**Fgfr2, Fibroblast growth factor receptor in Rattus norvegicus**

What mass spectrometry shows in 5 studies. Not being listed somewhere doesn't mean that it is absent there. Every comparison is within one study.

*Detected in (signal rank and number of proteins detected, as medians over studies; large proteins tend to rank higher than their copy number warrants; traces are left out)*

frontal cortex — rank 3300 of 6700 (1 study)
spinal cord — rank 4100 of 7100 (1 study)
hippocampus — rank 4200 of 7300 (2 studies, 3500 to 4900)
heart primordium — rank 4800 of 7200 (1 study)